Pianp PILR alpha-associated neural protein in Mus musculus

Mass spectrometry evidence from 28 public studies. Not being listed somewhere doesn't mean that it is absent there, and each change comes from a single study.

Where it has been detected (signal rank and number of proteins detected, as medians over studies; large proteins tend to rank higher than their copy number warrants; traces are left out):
• cerebrospinal fluid | #190 of 1500 (6 studies, 79 to 330)
• hypothalamus | #1900 of 6300 (3 studies, 1600 to 4200)
• olfactory bulb | #2000 of 5200 (2 studies, 1700 to 2200)
• striatum | #2700 of 6100 (4 studies, 2200 to 5800)
• lung tumor | #3000 of 5500 (1 study)
• nucleus accumbens | #3000 of 5400 (1 study)
• brain | #4200 of 7900 (6 studies, 3300 to 4900)
• cortical neurons | #4200 of 6900 (1 study)
• thalamus | #5600 of 8800 (1 study)

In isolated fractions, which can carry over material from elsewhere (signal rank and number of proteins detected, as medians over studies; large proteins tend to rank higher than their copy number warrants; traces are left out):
• B16-F1 cells, extracellular vesicles | #130 of 1500 (1 study)
• B16-F10 cells, extracellular vesicles | #170 of 1400 (2 studies, 100 to 240)
• B16-F1R2 cells, extracellular vesicles | #220 of 1500 (1 study)
• Melan-A cells, extracellular vesicles | #190 of 830 (1 study)
• hippocampus, synaptosomes | #940 of 5000 (1 study)

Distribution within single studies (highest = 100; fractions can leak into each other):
• olfactory bulb 100, frontal cortex 75, tectum 63, striatum 63, down to cerebellum 15

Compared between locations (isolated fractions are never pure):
• Mus musculus; cerebellum vs frontal cortex: 4.5x lower (n=8)
• Mus musculus; dorsal spinal cord vs dorsal root ganglia: quantified only in Spinal cord (n=6)